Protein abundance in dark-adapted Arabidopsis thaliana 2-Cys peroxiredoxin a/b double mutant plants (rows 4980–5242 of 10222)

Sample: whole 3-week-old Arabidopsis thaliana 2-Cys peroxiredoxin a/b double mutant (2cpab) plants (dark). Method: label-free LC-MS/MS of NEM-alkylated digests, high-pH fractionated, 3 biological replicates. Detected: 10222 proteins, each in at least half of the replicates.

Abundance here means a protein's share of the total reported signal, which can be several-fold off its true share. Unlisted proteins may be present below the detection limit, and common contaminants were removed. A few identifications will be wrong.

| Gene | Protein name | Abundance (ppm) |
| --- | --- | --- |
| At2g03270 | DNA-binding protein | 17 |
| CBSDUF1 | DUF21 domain-containing protein At4g14240 | 17 |
| KIN11 | SNF1-related protein kinase catalytic subunit alpha KIN11 | 17 |
| ACP2 | Acyl carrier protein 2, chloroplastic | 17 |
| WRKY1 | WRKY transcription factor 1 | 17 |
| GER1 | GDP-L-fucose synthase 1 | 17 |
| SUN3 | SUN domain-containing protein 3 | 17 |
| RAP | RAP domain-containing protein, chloroplastic | 16 |
| PCNA | Proliferating cellular nuclear antigen 1 | 16 |
| BOLA4 | Protein BOLA4, chloroplastic/mitochondrial | 16 |
| LSH10 | Protein LIGHT-DEPENDENT SHORT HYPOCOTYLS 10 | 16 |
| At5g52580 | RabGAP/TBC domain-containing protein | 16 |
| At4g33480 | At4g33480 | 16 |
| ABCB5 | ABC transporter B family member 5 | 16 |
| At4g31480 | Coatomer subunit beta | 16 |
| NMD3 | 60S ribosomal export protein NMD3 | 16 |
| BIO2 | Biotin synthase, mitochondrial | 16 |
| RH20 | DEAD-box ATP-dependent RNA helicase 20 | 16 |
| At5g38930 | Germin-like protein subfamily 1 member 10 | 16 |
| NUDT19 | Nudix hydrolase 19, chloroplastic | 16 |
| MJB21.14 | Leucine carboxyl methyltransferase | 16 |
| SBT2.2 | Subtilisin-like protease SBT2.2 | 16 |
| ELF5 | Proline-rich family protein | 16 |
| At1g61150 | LisH and RanBPM domains containing protein | 16 |
| VIR | Protein virilizer homolog | 16 |
| T16K5.150 | AT3g49800/T16K5_150 | 16 |
| SRM1 | Transcription factor SRM1 | 16 |
| QQT2 | GPN-loop GTPase QQT2 | 16 |
| PER37 | Peroxidase 37 | 16 |
| AAAS | Aladin | 16 |
| CRL | Chromophore lyase CRL, chloroplastic | 16 |
| RDM4 | RNA-directed DNA methylation 4 | 16 |
| CGL160 | Protein CONSERVED ONLY IN THE GREEN LINEAGE 160, chloroplastic | 16 |
| VPS20.2 | Vacuolar protein sorting-associated protein 20 homolog 2 | 16 |
| SSL3 | Protein STRICTOSIDINE SYNTHASE-LIKE 3 | 16 |
| At5g18350 | Disease resistance protein (TIR-NBS-LRR class) family | 16 |
| PAGR | Protein PECTIC ARABINOGALACTAN SYNTHESIS-RELATED | 16 |
| EML1 | Protein EMSY-LIKE 1 | 16 |
| At1g28660 | GDSL esterase/lipase At1g28660 | 16 |
| AT1G77480 | Eukaryotic aspartyl protease family protein | 16 |
| At2g23370 | Cyclin delta-3 | 16 |
| VPS52 | Vacuolar protein sorting-associated protein 52 A | 16 |
| HSP90-1 | Heat shock protein 90-1 | 16 |
| FYPP3 | Phytochrome-associated serine/threonine-protein phosphatase 3 | 16 |
| MQJ16.2 | ZPR1 zinc-finger domain protein | 16 |
| At3g05180 | GDSL esterase/lipase At3g05180 | 16 |
| At4g38090 | AT4G38090 protein | 16 |
| SEC15B | Exocyst complex component SEC15B | 16 |
| RH47 | DEAD-box ATP-dependent RNA helicase 47, mitochondrial | 16 |
| THE1 | Receptor-like protein kinase THESEUS 1 | 16 |
| COG3 | Conserved oligomeric Golgi complex subunit 3 | 16 |
| DGK5 | Diacylglycerol kinase 5 | 16 |
| VSP1 | Vegetative storage protein 1 | 16 |
| URH1 | Uridine nucleosidase 1 | 16 |
| PAS1 | Peptidyl-prolyl cis-trans isomerase PASTICCINO1 | 16 |
| At5g54830 | Cytochrome b561, DM13 and DOMON domain-containing protein At5g54830 | 16 |
| At1g60690 | Probable aldo-keto reductase 3 | 16 |
| PUX7 | Plant UBX domain-containing protein 7 | 16 |
| At4g09580 | Uncharacterized membrane protein At4g09580 | 16 |
| FLA7 | Fasciclin-like arabinogalactan protein 7 | 16 |
| SRT2 | NAD-dependent protein deacylase SRT2 | 16 |
| At1g60080 | 3'-5'-exoribonuclease family protein | 16 |
| IBR5 | Protein-tyrosine-phosphatase IBR5 | 16 |
| At1g19020 | CDP-diacylglycerol-glycerol-3-phosphate 3-phosphatidyltransferase | 16 |
| At4g38930 | Putative ubiquitin-dependent proteolytic protein | 16 |
| PBL16 | Probable serine/threonine-protein kinase PBL16 | 16 |
| At2g43590 | Endochitinase At2g43590 | 16 |
| At3g04760 | Pentatricopeptide repeat-containing protein At3g04760, chloroplastic | 16 |
| At2g27710 | 60S acidic ribosomal protein family | 16 |
| TCP7 | Transcription factor TCP7 | 16 |
| FH7 | Formin-like protein 7 | 16 |
| LSM7 | Sm-like protein LSM7 | 16 |
| BGAL5 | Beta-galactosidase | 16 |
| SRK2B | Serine/threonine-protein kinase SRK2B | 16 |
| TET7 | Tetraspanin-7 | 16 |
| CAR7 | Protein C2-DOMAIN ABA-RELATED 7 | 16 |
| At1g11960 | ERD (Early-responsive to dehydration stress) family protein | 16 |
| AKR4C9 | NADPH-dependent aldo-keto reductase, chloroplastic | 16 |
| At3g21950 | S-adenosyl-L-methionine-dependent methyltransferases superfamily protein | 16 |
| DIR13 | Dirigent protein 13 | 16 |
| At3g56210 | ARM repeat superfamily protein | 16 |
| ACX1.2 | Putative peroxisomal acyl-coenzyme A oxidase 1.2 | 16 |
| TAF12B | Transcription initiation factor TFIID subunit 12b | 16 |
| MIP2 | MAG2-interacting protein 2 | 16 |
| TENA_E | Bifunctional TENA-E protein | 16 |
| ADK | Adenylate kinase 1, chloroplastic | 16 |
| At2g28720 | Histone H2B.3 | 16 |
| At2g46780 | At2g46780 | 16 |
| BSK7 | Serine/threonine-protein kinase BSK7 | 16 |
| EMB1067 | 2'-phosphotransferase | 16 |
| At3g09470 | UNC93-like protein 3 | 16 |
| At1g22970 | At1g22970/F19G10_8 | 16 |
| PBB2 | Proteasome subunit beta type-7-B | 16 |
| At1g63640 | P-loop nucleoside triphosphate hydrolases superfamily protein with CH (Calponin Homology) domain-containing protein | 16 |
| PUX10 | Plant UBX domain-containing protein 10 | 16 |
| MET2 | DNA (cytosine-5)-methyltransferase 2 | 16 |
| ARAD1 | Probable arabinosyltransferase ARAD1 | 16 |
| At1g03400 | 2-oxoglutarate (2OG) and Fe(II)-dependent oxygenase superfamily protein | 16 |
| KCS19 | 3-ketoacyl-CoA synthase 19 | 16 |
| PPAN | PETER PAN-like protein | 16 |
| PCNA2 | Proliferating cell nuclear antigen 2 | 16 |
| PFK5 | ATP-dependent 6-phosphofructokinase 5, chloroplastic | 16 |
| At4g22000 | At4g22000 | 16 |
| SDR | Tropinone reductase homolog At2g29360 | 16 |
| At2g32030 | Acyl-CoA N-acyltransferases (NAT) superfamily protein | 16 |
| ATSEC23F | Protein transport protein SEC23 | 16 |
| ALIS3 | ALA-interacting subunit 3 | 16 |
| TAF15 | Transcription initiation factor TFIID subunit 15 | 16 |
| SKS1 | Monocopper oxidase-like protein SKS1 | 16 |
| At3g15110 | At3g15110 | 16 |
| MES10 | Methylesterase 10 | 16 |
| At3g10130 | Heme-binding-like protein At3g10130, chloroplastic | 16 |
| At1g05350 | Ubiquitin-like modifier-activating enzyme 5 | 16 |
| AT5G26110 | non-specific serine/threonine protein kinase | 16 |
| AOC3 | Allene oxide cyclase 3, chloroplastic | 16 |
| At1g19485 | Transducin/WD40 repeat-like superfamily protein | 16 |
| PHOX3 | Octicosapeptide/Phox/Bem1p (PB1) domain-containing protein / tetratricopeptide repeat (TPR)-containing protein | 16 |
| At1g62020 | Coatomer subunit alpha-1 | 16 |
| At1g22800 | Putative methyltransferase At1g22800, mitochondrial | 16 |
| MOT2 | Molybdate transporter 2 | 16 |
| DL4805W | Dynamin | 16 |
| EDA30 | Protein EMBRYO SAC DEVELOPMENT ARREST 30 | 16 |
| At1g18700 | DNAJ heat shock N-terminal domain-containing protein | 16 |
| CIPK8 | non-specific serine/threonine protein kinase | 16 |
| At1g80630 | At1g80630 | 16 |
| MCL19.25 | RNA-binding KH domain-containing protein | 16 |
| DOT2 | SART-1 family protein DOT2 | 16 |
| At4g02400 | U3 ribonucleoprotein (Utp) family protein | 16 |
| At1g50020 | F2J10.10 protein | 16 |
| At1g72410 | COP1-interacting protein-like protein | 16 |
| BCB | Blue copper protein | 16 |
| UPL1 | E3 ubiquitin-protein ligase UPL1 | 16 |
| ACLA-2 | ATP-citrate synthase alpha chain protein 2 | 16 |
| UBC4 | Ubiquitin-conjugating enzyme E2 4 | 16 |
| orf03 | Orf03 protein | 16 |
| T19K24.16 | At5g44730 | 16 |
| At4g28020 | tRNA-thr(GGU) m(6)t(6)A37 methyltransferase | 16 |
| At2g26680 | Expressed protein | 16 |
| At4g12790 | AT4G12790 protein | 16 |
| RH40 | DEAD-box ATP-dependent RNA helicase 40 | 16 |
| RLP4 | Receptor-like protein 4 | 16 |
| PER4 | Peroxidase 4 | 16 |
| F11F8_15 | FAD/NAD(P)-binding oxidoreductase family protein | 16 |
| At4g27120 | DDRGK domain-containing protein 1 | 16 |
| At2g43770 | At2g43770 | 16 |
| UNE12 | Transcription factor UNE12 | 16 |
| IQD21 | IQ-domain 21 | 16 |
| At4g36080 | Phosphotransferases/inositol or phosphatidylinositol kinase | 16 |
| VLN3 | Villin-3 | 16 |
| AT1G52780 | PII, uridylyltransferase (DUF2921) | 16 |
| AAF | Senescence-associated protein AAF, chloroplastic | 16 |
| VIII-1 | Myosin-1 | 16 |
| PAH2 | phosphatidate phosphatase | 16 |
| At3g15410 | Leucine-rich repeat (LRR) family protein | 16 |
| UGT73C5 | UDP-glycosyltransferase 73C5 | 16 |
| At3g44150 | Expp1 protein | 16 |
| SEC24C | Protein transport protein SEC24 C | 16 |
| HRU1 | AT3G03270 protein | 16 |
| At1g26300 | At1g26300/F28B23_4 | 16 |
| At5g44600 | S-adenosyl-L-methionine-dependent methyltransferases superfamily protein | 16 |
| ABCG40 | Pleiotropic drug resistance 12 | 16 |
| NPSN11 | Novel plant SNARE 11 | 16 |
| RPA1B | Replication protein A 70 kDa DNA-binding subunit B | 16 |
| MAPR4 | Membrane-associated progesterone-binding protein 4 | 16 |
| SAR1 | AT2G33120 protein | 16 |
| At1g13930 | Nodulin-related protein 2 | 16 |
| At5g11560 | ER membrane protein complex subunit 1 | 15 |
| ATSEC62 | Translocation protein SEC62 | 15 |
| At3g51640 | Stress response NST1-like protein | 15 |
| MPI7.8 | Cardiomyopathy-associated protein | 15 |
| CIPK9 | CBL-interacting serine/threonine-protein kinase 9 | 15 |
| KIN7K | Kinesin-like protein KIN-7K, chloroplastic | 15 |
| CPK32 | Calcium-dependent protein kinase 32 | 15 |
| At1g26320 | Zinc-binding dehydrogenase family protein | 15 |
| VHA-d1 | V-type proton ATPase subunit d1 | 15 |
| MNU2 | Emb|CAB71880.1 | 15 |
| AT3G04950 | SEC-C motif protein | 15 |
| At4g12230 | Maspardin | 15 |
| MAP70.4 | Microtubule-associated protein 70-4 | 15 |
| LCAT4 | Lecithin-cholesterol acyltransferase-like 4 | 15 |
| CYP71B15 | Bifunctional dihydrocamalexate synthase/camalexin synthase | 15 |
| At5g14680 | Adenine nucleotide alpha hydrolases-like superfamily protein | 15 |
| RPT2A | 26S proteasome regulatory subunit 4 homolog A | 15 |
| STKL1 | Transcription factor STKL1 | 15 |
| MTR4 | DExH-box ATP-dependent RNA helicase DExH9 | 15 |
| AUG2 | AUGMIN subunit 2 | 15 |
| VIP1 | Inositol hexakisphosphate and diphosphoinositol-pentakisphosphate kinase VIP1 | 15 |
| RPL12A | Large ribosomal subunit protein bL12cz | 15 |
| CSU1 | E3 ubiquitin-protein ligase CSU1 | 15 |
| AT3G55140 | Pectate lyase | 15 |
| At1g24560 | Paramyosin | 15 |
| TGD3 | Protein TRIGALACTOSYLDIACYLGLYCEROL 3, chloroplastic | 15 |
| F26K9_250 | Plant invertase/pectin methylesterase inhibitor superfamily protein | 15 |
| At2g18340 | Late embryogenesis abundant domain-containing protein / LEA domain-containing protein | 15 |
| At1g07840 | AT1G07840 protein | 15 |
| SOBER1 | Carboxylesterase SOBER1 | 15 |
| BLI | Protein BLISTER | 15 |
| IMPA3 | Importin subunit alpha-3 | 15 |
| ECT10 | Evolutionarily conserved C-terminal region 10 | 15 |
| FMOGS-OX1 | Flavin-containing monooxygenase FMO GS-OX1 | 15 |
| At1g75210 | HAD-superfamily hydrolase, subfamily IG, 5'-nucleotidase | 15 |
| NIFS1 | Cysteine desulfurase, mitochondrial | 15 |
| MHJ24.7 | At5g64090 | 15 |
| PTST | Protein PTST homolog 3, chloroplastic | 15 |
| T8P19.230 | HXXXD-type acyl-transferase family protein | 15 |
| XLG2 | Extra-large guanine nucleotide-binding protein 2 | 15 |
| At2g41040 | Uncharacterized methyltransferase At2g41040, chloroplastic | 15 |
| RABF2A | Ras-related protein RABF2a | 15 |
| ECHIA | Probable enoyl-CoA hydratase 1, peroxisomal | 15 |
| At5g25270 | Ubiquitin-like superfamily protein | 15 |
| TRAPPC13 | At2g47960/T9J23.10 | 15 |
| IP5P15 | Type II inositol polyphosphate 5-phosphatase 15 | 15 |
| ARP2 | Large ribosomal subunit protein uL3y | 15 |
| FKBP20-1 | Peptidyl-prolyl cis-trans isomerase FKBP20-1 | 15 |
| rpl36 | Large ribosomal subunit protein bL36c | 15 |
| At1g65020 | At1g65020 | 15 |
| EIF3B-2 | Eukaryotic translation initiation factor 3 subunit B | 15 |
| At1g52730 | AT1G52730 protein | 15 |
| SETH3 | Probable arabinose 5-phosphate isomerase | 15 |
| ENO3 | Cytosolic enolase 3 | 15 |
| At4g19150 | Ankyrin repeat family protein | 15 |
| DRMY1 | At1g58220 | 15 |
| PYRD | Riboflavin biosynthesis protein PYRD, chloroplastic | 15 |
| RPP13L4 | Disease resistance RPP13-like protein 4 | 15 |
| BXL2 | Probable beta-D-xylosidase 2 | 15 |
| At5g06770 | Zinc finger CCCH domain-containing protein 52 | 15 |
| T4C9.230 | Pectin methylesterase inhibitor 1 | 15 |
| COBL7 | COBRA-like protein 7 | 15 |
| SIA2 | Glycosyltransferase family 29 (Sialyltransferase) family protein | 15 |
| TCP14 | Transcription factor TCP14 | 15 |
| RNC4 | Ribonuclease III family protein | 15 |
| LSM8 | Sm-like protein LSM8 | 15 |
| S-RBP11 | Small RNA-binding protein 11, chloroplastic | 15 |
| At3g27950 | GDSL esterase/lipase At3g27950 | 15 |
| ATPEP1 | Ribosome biogenesis protein BOP1 homolog | 15 |
| PER15 | Peroxidase 15 | 15 |
| At3g15351 | p53 and DNA damage-regulated protein 1 | 15 |
| ABCF5 | ABC transporter F family member 5 | 15 |
| At1g75510 | At1g75700 | 15 |
| At3g45770 | Enoyl-[acyl-carrier-protein] reductase, mitochondrial | 15 |
| CAD5 | Cinnamyl alcohol dehydrogenase 5 | 15 |
| PRORP1 | Proteinaceous RNase P 1, chloroplastic/mitochondrial | 15 |
| XTH31 | Xyloglucan endotransglucosylase/hydrolase protein 31 | 15 |
| TAF12 | Transcription initiation factor TFIID subunit 12 | 15 |
| DECOY | Large ribosomal subunit protein mL46 | 15 |
| ARASP | Membrane metalloprotease ARASP, chloroplastic | 15 |
| At1g73400 | Pentatricopeptide repeat-containing protein At1g73400, mitochondrial | 15 |
| NRPB3 | DNA-directed RNA polymerases II, IV and V subunit 3 | 15 |
| MOP9.8 | Dipeptidyl peptidase IV-like protein | 15 |
| PCFS4 | Polyadenylation and cleavage factor homolog 4 | 15 |
| BRM | ATP-dependent helicase BRM | 15 |
| ARP7 | Actin-related protein 7 | 15 |
| At2g02400 | NAD(P)-binding Rossmann-fold superfamily protein | 15 |
| BIM2 | Transcription factor BIM2 | 15 |
| At3g55470 | Calcium-dependent lipid-binding (CaLB domain) family protein | 15 |
| AT3G62140 | NEFA-interacting nuclear protein | 15 |
| AT2G31725 | Expressed protein | 15 |
| AT3G20800 | Cell differentiation, Rcd1-like protein | 15 |
| NAA20 | N-terminal acetyltransferase B complex catalytic subunit NAA20 | 15 |
| At5g24830 | Pentatricopeptide repeat-containing protein At5g24830 | 15 |
| PBE2 | Proteasome subunit beta type-5-B | 15 |
| AIR12 | Auxin-induced in root cultures protein 12 | 15 |
| At2g01070 | Lung seven transmembrane receptor family protein | 15 |